**gpsB (Cell cycle protein GpsB), Bacillus subtilis**

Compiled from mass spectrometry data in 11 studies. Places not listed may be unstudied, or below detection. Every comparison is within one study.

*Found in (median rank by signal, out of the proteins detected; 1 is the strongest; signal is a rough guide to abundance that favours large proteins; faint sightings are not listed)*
pellicle biofilm; no. 510 of 2500 (1 study)
spores and germinating cells; no. 400 of 1500 (1 study)
cultured cells; no. 480 of 1600 (7 studies, 180 to 790)
spores; no. 530 of 1500 (2 studies, 240 to 810)

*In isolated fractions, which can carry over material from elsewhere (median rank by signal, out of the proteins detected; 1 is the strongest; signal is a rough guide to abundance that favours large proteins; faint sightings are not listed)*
cultured cells, soluble fraction; no. 460 of 1700 (1 study)

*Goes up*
Bacillus subtilis strain 168 (KM0) cells grown in mineral salt medium | 75 g/L surfactin (10 min) vs untreated | 1.7× (n=3)
Bacillus subtilis PY79 wild-type cells | 3% ethanol (60 min) vs untreated | 2.6× (n=3)
Bacillus subtilis PY79 cells with clean deletion of rsbRA-rsbS and all other stressosome components | 3% ethanol (60 min) vs untreated, in stressosome deletion strain | 3.5× (n=3)
Bacillus subtilis PY79 cells with stop codons in rsbRA and rsbS and deletion of other stressosome components | 3% ethanol (60 min) vs untreated, in rsbRA/rsbS stop-codon strain | 3.6× (n=3)
Bacillus subtilis cultures grown in LB medium at 37 °C | 60 min at 54 °C vs before heat shock, wild type | 4× (n=3)
Bacillus subtilis cultures grown in LB medium at 37 °C | 30 min at 54 °C vs before heat shock, ymcA deletion | 3.9× (n=3)
Bacillus subtilis cultures grown in LB medium at 37 °C | 60 min at 54 °C vs before heat shock, ymcA deletion | 7.8× (n=3)
Bacillus subtilis 168 cells grown in LB | transition phase vs late exponential phase, ymcA deletion | 1.6× (n=4)
Bacillus subtilis 168 cells grown in LB | transition phase vs late exponential phase, (p)ppGpp0 mutant | 1.5× (n=4)
pellicle biofilm of Bacillus subtilis NCIB 3610 | 20 h vs 8 h of biofilm growth | 2× (n=3)
pellicle biofilm of Bacillus subtilis NCIB 3610 | 32 h vs 8 h of biofilm growth | 1.8× (n=3)